Mesocricetus auratus Sucla2 – Succinate--CoA ligase

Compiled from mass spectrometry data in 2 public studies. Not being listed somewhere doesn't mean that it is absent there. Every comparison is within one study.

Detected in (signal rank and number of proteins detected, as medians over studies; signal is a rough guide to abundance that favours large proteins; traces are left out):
- inferior colliculus	no. 110 of 5000 (1 study)
- BHK-21 cells	no. 170 of 7000 (1 study)

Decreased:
- 4 °C cold exposure vs 37 °C, in hamster BHK-21 fibroblast cells: 1.5-fold (n=4)